LINE-1 ORF1p immunoprecipitation from a human colon adenocarcinoma, compared with a mouse IgG control

ORF1p is the RNA-binding protein encoded by the LINE-1 retrotransposon. It assembles with L1 RNA into ribonucleoprotein particles and is commonly expressed in colorectal and other carcinomas. ORF1p was captured with a monoclonal antibody from cryomilled primary colon adenocarcinoma tissue. Background binding was measured with a mock capture using nonspecific mouse IgG on the same extract.

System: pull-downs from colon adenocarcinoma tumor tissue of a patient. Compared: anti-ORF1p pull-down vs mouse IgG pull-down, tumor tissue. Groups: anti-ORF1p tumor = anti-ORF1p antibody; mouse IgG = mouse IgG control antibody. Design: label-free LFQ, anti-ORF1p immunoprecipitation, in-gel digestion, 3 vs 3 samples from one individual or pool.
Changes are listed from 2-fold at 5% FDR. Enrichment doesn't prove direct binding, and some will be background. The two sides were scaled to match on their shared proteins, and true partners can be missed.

Of 226 proteins compared, 8 were enriched.

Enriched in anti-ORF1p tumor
gene,name,fold change,q
PABPC1/PABPC3,Polyadenylate-binding protein 1,220-fold,0.0006
RPL27A,Large ribosomal subunit protein uL15,3.4-fold,0.04

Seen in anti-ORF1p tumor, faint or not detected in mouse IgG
gene,description,replicates detected
L1RE1,LINE-1 retrotransposable element ORF1 protein,3/3
PABPC4,Polyadenylate-binding protein 4,3/3
LUC7L2/FMC1,Putative RNA-binding protein Luc7-like 2,3/3
SMARCAL1,SWI/SNF-related matrix-associated actin-dependent regulator of chromatin subfamily A-like protein 1,3/3
KIF5B,Kinesin-1 heavy chain,3/3
PAIP1,Polyadenylate-binding protein-interacting protein 1,3/3

Poly(A)-binding protein PABPC1 is the most strongly enriched partner. ORF1p, PABPC4, PAIP1 and KIF5B were detected only with the specific antibody, consistent with capture of an L1 ribonucleoprotein. The three replicates in each group are repeat captures from one patient's tumor, not separate individuals.